**DEG1, tRNA pseudouridine(38/39) synthase, Saccharomyces cerevisiae**

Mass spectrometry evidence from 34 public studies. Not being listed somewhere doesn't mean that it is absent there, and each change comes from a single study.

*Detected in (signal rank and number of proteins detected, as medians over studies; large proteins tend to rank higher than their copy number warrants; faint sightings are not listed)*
  cultured cells — #2200 of 3900 (30 studies, middle half 1900 to 2400)

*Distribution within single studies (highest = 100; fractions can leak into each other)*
  fractions of cultured cells: ER membranes, Rtn1 immunoisolation 100, whole 74, carbonate-washed membranes 40, crude membranes 28

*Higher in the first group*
  glucose-limited chemostat cultures of Saccharomyces cerevisiae CEN.PK113-7D; two-compartment scale-down system with glucose gradients vs single well-mixed chemostat: 1.5× (n=18)

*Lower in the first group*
  wild-type Saccharomyces cerevisiae cells grown in SCD medium; tunicamycin (4 h) vs untreated: 1.8× (n=4)
  wild-type Saccharomyces cerevisiae cells grown in SCD medium; rpn4 deletion vs wild type, both untreated: 1.6× (n=4)
  wild-type Saccharomyces cerevisiae cells grown in SCD medium; tunicamycin (4 h) vs untreated, in rpn4 deletion cells: 1.7× (n=4)

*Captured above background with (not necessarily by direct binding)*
  cytosol fraction of Saccharomyces cerevisiae enriched for sterol-binding proteins, captured with photoreactive clickable cholesterol; UV-crosslinked photoreactive cholesterol pull-down vs non-crosslinked control: 2.6× (n=4)
  anti-FLAG pull-downs from Saccharomyces cerevisiae cells; FLAG-tagged Jlp2 pull-down vs HA-tagged Jlp2 control: 6.8× (n=4)
  anti-FLAG pull-downs from lysed mitochondria of Saccharomyces cerevisiae; Phb2-FLAG pull-down vs untagged wild-type control, LDS elution: quantified only in Phb2-FLAG (n=3)